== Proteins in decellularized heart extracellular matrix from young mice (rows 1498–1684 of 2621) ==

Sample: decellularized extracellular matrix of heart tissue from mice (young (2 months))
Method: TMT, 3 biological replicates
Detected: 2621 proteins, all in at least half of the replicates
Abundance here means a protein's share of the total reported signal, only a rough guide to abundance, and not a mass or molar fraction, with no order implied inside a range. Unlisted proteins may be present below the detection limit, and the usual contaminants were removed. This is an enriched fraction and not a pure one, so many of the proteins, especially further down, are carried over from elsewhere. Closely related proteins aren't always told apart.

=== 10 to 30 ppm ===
symbol	accession	protein name	annotated in
Aars2	Q14CH7	Alanine--tRNA ligase, mitochondrial	mitochondrion
Acp1	Q9D358	Low molecular weight phosphotyrosine protein phosphatase	cytoplasm
Ado	Q6PDY2	2-aminoethanethiol dioxygenase	
Afap1l1	Q8BZI0	Actin filament-associated protein 1-like 1	cytoplasm and cell projection
Agpat5	Q9D1E8	1-acyl-sn-glycerol-3-phosphate acyltransferase epsilon	endoplasmic reticulum and nucleus
Ahsa2	Q8N9S3	Activator of 90 kDa heat shock protein ATPase homolog 2	
Aimp1	P31230	Aminoacyl tRNA synthase complex-interacting multifunctional protein 1	nucleus and cytoplasm
Ap3b1	Q9Z1T1	AP-3 complex subunit beta-1	cytoplasmic vesicle and clathrin-coated vesicle membrane
Api5	O35841	Apoptosis inhibitor 5	nucleus and cytoplasm
Apmap	Q9D7N9	Adipocyte plasma membrane-associated protein	membrane
Apoa1	Q00623	Apolipoprotein A-I	secreted
Aprt	P08030	Adenine phosphoribosyltransferase	cytoplasm
Arpc3	Q9JM76	Actin-related protein 2/3 complex subunit 3	cytoplasm and cytoskeleton
Atp1b3	P97370	Sodium/potassium-transporting ATPase subunit beta-3	apical cell membrane and basolateral cell membrane
Atp6v0a1	Q9Z1G4	V-type proton ATPase 116 kDa subunit a 1	cytoplasmic vesicle and clathrin-coated vesicle membrane
Atp6v1a	P50516	V-type proton ATPase catalytic subunit A	cytoplasm and cytosol
Atxn2l	Q7TQH0	Ataxin-2-like protein	membrane and cytoplasm
Bhmt	O35490	Betaine--homocysteine S-methyltransferase 1	cytoplasm and cytosol
Bola1	Q9D8S9	BolA-like protein 1	mitochondrion
Bola2	Q8BGS2	BolA-like protein 2	cytoplasm and nucleus
Capn7	Q9R1S8	Calpain-7	nucleus
Carm1	Q9WVG6	Histone-arginine methyltransferase CARM1	nucleus and cytoplasm
Cars2	Q8BYM8	Probable cysteine--tRNA ligase, mitochondrial	mitochondrion
Cdh5	P55284	Cadherin-5	cell junction and adherens junction
Cdipt	Q8VDP6	CDP-diacylglycerol--inositol 3-phosphatidyltransferase	endoplasmic reticulum and cell membrane
Chmp1a	Q921W0	Charged multivesicular body protein 1a	cytoplasm and endosome membrane
Clasp2	Q8BRT1	CLIP-associating protein 2	cytoplasm and cytoskeleton
Clpx	Q9JHS4	ATP-dependent clpX-like chaperone, mitochondrial	mitochondrion
Cmc1	Q9CPZ8	COX assembly mitochondrial protein homolog	mitochondrion
Cnbp	P53996	CCHC-type zinc finger nucleic acid binding protein	nucleus and cytoplasm
Cnpy2	Q9QXT0	Protein canopy homolog 2	endoplasmic reticulum
Coasy	Q9DBL7	Bifunctional coenzyme A synthase	cytoplasm and mitochondrion
Colgalt1	Q8K297	Procollagen galactosyltransferase 1	endoplasmic reticulum
Comt	O88587	Catechol O-methyltransferase	cytoplasm and cell membrane
Csrp1	P97315	Cysteine and glycine-rich protein 1	nucleus
Cul2	Q9D4H8	Cullin-2	nucleus
Dag1	Q62165	Dystroglycan 1	secreted and extracellular space
Dctn3	Q9Z0Y1	Dynactin subunit 3	cytoplasm and cytoskeleton
Ddx19a	Q61655	ATP-dependent RNA helicase DDX19A	cytoplasm and nucleus
Ddx42	Q810A7	ATP-dependent RNA helicase DDX42	cytoplasm and nucleus
Dmac1	Q9CQ00	Distal membrane-arm assembly complex protein 1	mitochondrion
Dync1i2	O88487	Cytoplasmic dynein 1 intermediate chain 2	cytoplasm and cytoskeleton
Echdc1	Q9D9V3	Ethylmalonyl-CoA decarboxylase	cytoplasm and cytosol
Ecpas	Q6PDI5	Proteasome adapter and scaffold protein ECM29	endoplasmic reticulum and endosome
Edc4	Q3UJB9	Enhancer of mRNA-decapping protein 4	cytoplasm and p-body
Eif3f	Q9DCH4	Eukaryotic translation initiation factor 3 subunit F	cytoplasm
Eif3g	Q9Z1D1	Eukaryotic translation initiation factor 3 subunit G	cytoplasm and nucleus
Eif3l	Q8QZY1	Eukaryotic translation initiation factor 3 subunit L	cytoplasm
Eif4a3	Q91VC3	Eukaryotic initiation factor 4A-III	nucleus and cytoplasm
Elp1	Q7TT37	Elongator complex protein 1	cytoplasm and nucleus
Emc3	Q99KI3	ER membrane protein complex subunit 3	endoplasmic reticulum
Ethe1	Q9DCM0	Persulfide dioxygenase ETHE1, mitochondrial	cytoplasm and nucleus
F13a1	Q8BH61	Coagulation factor XIII A chain	cytoplasm and secreted
Fam136a	Q9CR98	Protein FAM136A	
Foxo3	Q9WVH4	Forkhead box protein O3	cytoplasm and cytosol
Fsd2	Q8BZ52	Fibronectin type III and SPRY domain-containing protein 2	nucleus and sarcoplasmic reticulum
Fyn	P39688	Tyrosine-protein kinase Fyn	cytoplasm and nucleus
Gabarap	Q9DCD6	Gamma-aminobutyric acid receptor-associated protein	cytoplasmic vesicle and autophagosome membrane
Gatb	Q99JT1	Glutamyl-tRNA(Gln) amidotransferase subunit B, mitochondrial	mitochondrion
Gdi1	P50396	Rab GDP dissociation inhibitor alpha	cytoplasm and Golgi
Glg1	Q61543	Golgi apparatus protein 1	cell membrane and Golgi
Glrx	Q9QUH0	Glutaredoxin-1	cytoplasm
Gnaq	P21279	Guanine nucleotide-binding protein G(q) subunit alpha	cell membrane and Golgi
Gns	Q8BFR4	N-acetylglucosamine-6-sulfatase	lysosome
Golga3	P55937	Golgin subfamily A member 3	cytoplasm and Golgi
Grb14	Q9JLM9	Growth factor receptor-bound protein 14	cytoplasm and endosome membrane
Grk2	Q99MK8	Beta-adrenergic receptor kinase 1	cytoplasm and cell membrane
Gsk3b	Q9WV60	Glycogen synthase kinase-3 beta	cytoplasm and nucleus
Gsta3	P30115	Glutathione S-transferase A3	cytoplasm
Gstm5	P48774	Glutathione S-transferase Mu 5	cytoplasm
Hint3	Q9CPS6	Adenosine 5'-monophosphoramidase HINT3	cytoplasm and nucleus
Hip1	Q8VD75	Huntingtin-interacting protein 1	cytoplasm and nucleus
Hmgcl	P38060	Hydroxymethylglutaryl-CoA lyase, mitochondrial	mitochondrion and peroxisome
Hmox2	O70252	Heme oxygenase 2	microsome membrane and endoplasmic reticulum
Hrg	Q9ESB3	Histidine-rich glycoprotein	secreted
Hsd17b12	O70503	Very-long-chain 3-oxoacyl-CoA reductase	endoplasmic reticulum
Htatip2	Q9Z2G9	Protein HTATIP2	cytoplasm
Hycc1	Q6P9N1	Hyccin	cytoplasm and cytosol
Isca2	Q9DCB8	Iron-sulfur cluster assembly 2 homolog, mitochondrial	mitochondrion
Khsrp	Q3U0V1	Far upstream element-binding protein 2	nucleus and cytoplasm
Kif13a	Q9EQW7	Kinesin-like protein KIF13A	Golgi and cytoplasm
Klhl31	Q8BWA5	Kelch-like protein 31	
Krt19	P19001	Keratin, type I cytoskeletal 19	
Lsm14a	Q8K2F8	Protein LSM14 homolog A	cytoplasm and p-body
Luc7l2	Q7TNC4	Putative RNA-binding protein Luc7-like 2	nucleus and nucleoplasm
Mapk9	Q9WTU6	Mitogen-activated protein kinase 9	cytoplasm and nucleus
Mcu	Q3UMR5	Calcium uniporter protein, mitochondrial	mitochondrion
Mif	P34884	Macrophage migration inhibitory factor	secreted and cytoplasm
Mndal	D0QMC3	Myeloid cell nuclear differentiation antigen-like protein	nucleus
Mrm2	Q9CPY0	rRNA methyltransferase 2, mitochondrial	mitochondrion
Mrpl12	Q9DB15	Large ribosomal subunit protein bL12m	mitochondrion
Mrpl13	Q9D1P0	Large ribosomal subunit protein uL13m	mitochondrion
Mrpl33	Q9CQP0	Large ribosomal subunit protein bL33m	mitochondrion
Mrpl35	Q9CQL6	Large ribosomal subunit protein bL35m	mitochondrion
Mrpl51	Q9CPY1	Large ribosomal subunit protein mL51	mitochondrion
Mrpl57	Q9CQF8	Large ribosomal subunit protein mL63	mitochondrion
Mrps27	Q8BK72	Small ribosomal subunit protein mS27	cytoplasm and mitochondrion
Mrps33	Q9D2R8	Small ribosomal subunit protein mS33	mitochondrion
Mtap	Q9CQ65	S-methyl-5'-thioadenosine phosphorylase	cytoplasm and nucleus
Mtor	Q9JLN9	Serine/threonine-protein kinase mTOR	lysosome and endoplasmic reticulum
Mtus2	Q3UHD3	Microtubule-associated tumor suppressor candidate 2 homolog	cytoplasm and cytoskeleton
Mug1	P28665	Murinoglobulin-1	secreted
Myef2	Q8C854	Myelin expression factor 2	nucleus
Myo1d	Q5SYD0	Unconventional myosin-Id	cytoplasm and perikaryon
Naa10	Q9QY36	N-alpha-acetyltransferase 10	cytoplasm and nucleus
Nars2	Q8BGV0	Asparaginyl-tRNA synthetase	mitochondrion
Ncln	Q8VCM8	BOS complex subunit NCLN	endoplasmic reticulum
Nde1	Q9CZA6	Nuclear distribution protein nudE homolog 1	cytoplasm and cytoskeleton
Neo1	P97798	Neogenin	cell membrane
Npepps	Q11011	Puromycin-sensitive aminopeptidase	cytoplasm and cytosol
Nploc4	P60670	Nuclear protein localization protein 4 homolog	cytoplasm and cytosol
Nras	P08556	GTPase NRas	cell membrane and Golgi
Nt5dc3	Q3UHB1	5'-nucleotidase domain-containing protein 3	
Nub1	P54729	NEDD8 ultimate buster 1	nucleus
Otub1	Q7TQI3	Ubiquitin thioesterase OTUB1	cytoplasm
Pacsin3	Q99JB8	Protein kinase C and casein kinase II substrate protein 3	cytoplasm and cell membrane
Parl	Q5XJY4	Presenilin-associated rhomboid-like protein, mitochondrial	mitochondrion and nucleus
Parp9	Q8CAS9	Protein mono-ADP-ribosyltransferase PARP9	cytoplasm and cytosol
Pcbd2	Q9CZL5	Pterin-4-alpha-carbinolamine dehydratase 2	
Pcnt	P48725	Pericentrin	cytoplasm and cytoskeleton
Pdia3	P27773	Protein disulfide-isomerase A3	endoplasmic reticulum and melanosome
Pdlim7	Q3TJD7	PDZ and LIM domain protein 7	cytoplasm and cytoskeleton
Pex6	Q99LC9	Peroxisomal ATPase PEX6	cytoplasm and cytosol
Pgam1	Q9DBJ1	Phosphoglycerate mutase 1	
Pkn2	Q8BWW9	Serine/threonine-protein kinase N2	cytoplasm and nucleus
Plcg1	Q62077	1-phosphatidylinositol 4,5-bisphosphate phosphodiesterase gamma-1	cell projection and lamellipodium
Plekha2	Q9ERS5	Pleckstrin homology domain-containing family A member 2	cytoplasm and cell membrane
Ppa1	Q9D819	Inorganic pyrophosphatase	cytoplasm
Ppm1f	Q8CGA0	Protein phosphatase 1F	
Prkca	P20444	Protein kinase C alpha type	cytoplasm and cell membrane
Prp4k	Q61136	Serine/threonine-protein kinase PRP4 homolog	nucleus and chromosome
Prpsap1	Q9D0M1	Phosphoribosyl pyrophosphate synthase-associated protein 1	
Psmc6	P62334	26S proteasome regulatory subunit 10B	cytoplasm and nucleus
Psmd12	Q9D8W5	26S proteasome non-ATPase regulatory subunit 12	
Psmd5	Q8BJY1	26S proteasome non-ATPase regulatory subunit 5	
Psmd7	P26516	26S proteasome non-ATPase regulatory subunit 7	
Ptbp1	P17225	Polypyrimidine tract-binding protein 1	nucleus
Rab33b	O35963	Ras-related protein Rab-33B	Golgi and preautophagosomal structure membrane
Rbfox2	Q8BP71	RNA binding protein fox-1 homolog 2	nucleus and cytoplasm
Rbm20	Q3UQS8	RNA-binding protein 20	nucleus and cytoplasm
Rcc2	Q8BK67	Protein RCC2	nucleus and nucleolus
Ripor1	Q68FE6	Rho family-interacting cell polarization regulator 1	cytoplasm and Golgi
Rmnd1	Q8CI78	Required for meiotic nuclear division protein 1 homolog	mitochondrion
Rps5	P97461	Small ribosomal subunit protein uS7	cytoplasm and nucleus
Rptor	Q8K4Q0	Regulatory-associated protein of mTOR	cytoplasm and lysosome
Rraga	Q80X95	Ras-related GTP-binding protein A	cytoplasm and nucleus
Rufy1	Q8BIJ7	RUN and FYVE domain-containing protein 1	early endosome membrane
Sec13	Q9D1M0	Protein SEC13 homolog	cytoplasmic vesicle and copii-coated vesicle membrane
Sephs1	Q8BH69	Selenide, water dikinase 1	cell membrane and nucleus
Septin9	Q80UG5	Septin-9	cytoplasm and cytoskeleton
Serhl	Q9EPB5	Serine hydrolase-like protein	cytoplasm and perinuclear region
Sf1	Q64213	Splicing factor 1	nucleus
Sfxn3	Q91V61	Sideroflexin-3	mitochondrion
Sgpl1	Q8R0X7	Sphingosine-1-phosphate lyase 1	endoplasmic reticulum
Sh3glb1	Q9JK48	Endophilin-B1	cytoplasm and Golgi
Shank3	Q4ACU6	SH3 and multiple ankyrin repeat domains protein 3	cytoplasm and synapse
Sirt3	Q8R104	NAD-dependent protein deacetylase sirtuin-3	mitochondrion and cytoplasm
Slc27a4	Q91VE0	Long-chain fatty acid transport protein 4	endoplasmic reticulum
Smap2	Q7TN29	Stromal membrane-associated protein 2	cytoplasm
Sntb2	Q61235	Beta-2-syntrophin	membrane and cytoplasmic vesicle
Snx2	Q9CWK8	Sorting nexin-2	early endosome membrane and cell projection
Srp14	P16254	Signal recognition particle 14 kDa protein	cytoplasm
Srprb	P47758	Signal recognition particle receptor subunit beta	endoplasmic reticulum
Ssb	P32067	Lupus La protein homolog	nucleus
Ssr3	Q9DCF9	Translocon-associated protein subunit gamma	endoplasmic reticulum
St13	Q99L47	Hsc70-interacting protein	cytoplasm
Sugt1	Q9CX34	Protein SGT1 homolog	cytoplasm and nucleus
Surf1	P09925	Surfeit locus protein 1	mitochondrion
Sync	Q9EPM5	Syncoilin	cytoplasm and perinuclear region
Tacc2	Q9JJG0	Transforming acidic coiled-coil-containing protein 2	cytoplasm and nucleus
Tbc1d4	Q8BYJ6	TBC1 domain family member 4	cytoplasm
Tfb2m	Q3TL26	Dimethyladenosine transferase 2, mitochondrial	mitochondrion
Tjp2	Q9Z0U1	Tight junction protein 2	cell junction and adherens junction
Tmed9	Q99KF1	Transmembrane emp24 domain-containing protein 9	endoplasmic reticulum and Golgi
Tmem186	Q9CR76	Transmembrane protein 186	mitochondrion
Tom1	O88746	Target of Myb1 membrane trafficking protein	cytoplasm and endosome membrane
Tomm70	Q9CZW5	Mitochondrial import receptor subunit TOM70	mitochondrion
Tpd52	Q62393	Tumor protein D52	
Trafd1	Q3UDK1	TRAF-type zinc finger domain-containing protein 1	
Trak1	Q6PD31	Trafficking kinesin-binding protein 1	cytoplasm and nucleus
Trim25	Q61510	E3 ubiquitin/ISG15 ligase TRIM25	cytoplasm and stress granule
Tst	P52196	Thiosulfate sulfurtransferase	mitochondrion
Ttc7b	E9Q6P5	Tetratricopeptide repeat protein 7B	cytoplasm and cytosol
Uqcc2	Q9CQY6	Ubiquinol-cytochrome c reductase complex assembly factor 2	mitochondrion
Usp2	O88623	Ubiquitin carboxyl-terminal hydrolase 2	cytoplasm and perinuclear region
Vps36	Q91XD6	Vacuolar protein-sorting-associated protein 36	cytoplasm and endosome
Znf207	Q9JMD0	BUB3-interacting and GLEBS motif-containing protein ZNF207	nucleus and chromosome